**Oryctolagus cuniculus PEBP1 (Phosphatidylethanolamine-binding protein 1) [Q8MK67]**

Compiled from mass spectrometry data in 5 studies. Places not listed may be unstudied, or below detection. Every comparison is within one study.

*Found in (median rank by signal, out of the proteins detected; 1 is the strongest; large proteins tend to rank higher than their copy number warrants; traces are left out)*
  heart left ventricle  #340 of 4300 (1 study)
  seminal plasma  #130 of 460 (1 study)
  liver  #310 of 800 (3 studies, 270 to 480)
  liver (Oryctolagus cuniculus with Rabbit haemorrhagic disease virus)  #700 of 1200 (1 study)

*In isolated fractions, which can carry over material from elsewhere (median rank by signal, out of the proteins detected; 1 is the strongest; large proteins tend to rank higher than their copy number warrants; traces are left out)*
  sperm, membranes  #160 of 680 (1 study)